XP_015128553.2, trans-1,2-dihydrobenzene-1,2-diol dehydrogenase, Gallus gallus

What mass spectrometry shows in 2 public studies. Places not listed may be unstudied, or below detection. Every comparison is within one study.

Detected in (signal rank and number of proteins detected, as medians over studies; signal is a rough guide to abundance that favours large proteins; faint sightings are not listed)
upper beak epithelium — #360 of 1500 (1 study)
egg tooth — #490 of 1400 (1 study)
DF-1 cells — #1400 of 2800 (1 study)
DF-1 cells (Gallus gallus with Infectious bursal disease virus) — #2000 of 2900 (1 study)